RT1 class I histocompatibility antigen, AA alpha chain (RT1.A(u)) in Rattus norvegicus [P16391]

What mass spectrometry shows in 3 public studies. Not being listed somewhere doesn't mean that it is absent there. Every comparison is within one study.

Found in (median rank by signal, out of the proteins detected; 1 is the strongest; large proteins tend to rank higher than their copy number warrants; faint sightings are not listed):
cochlea: rank 1100 of 2000 (1 study)
astrocytes: rank 1400 of 3700 (1 study)
thymus: rank 2000 of 3800 (1 study)